Title: Kinesin light chain 3 (Klc3), Rattus norvegicus

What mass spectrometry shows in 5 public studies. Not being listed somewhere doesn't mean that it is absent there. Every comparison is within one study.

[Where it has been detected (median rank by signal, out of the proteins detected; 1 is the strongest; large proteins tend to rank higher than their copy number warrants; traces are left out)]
* neurointermediate lobe of pituitary; no. 3600 of 7400 (2 studies, 3100 to 4000)
* cultured neuronal cells; no. 3400 of 6300 (1 study)
* testis; no. 3700 of 5600 (1 study)

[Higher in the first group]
* ATG5 knockout vs wild type, in rat PC12 cells (total cell lysate): 8.1-fold (n=3)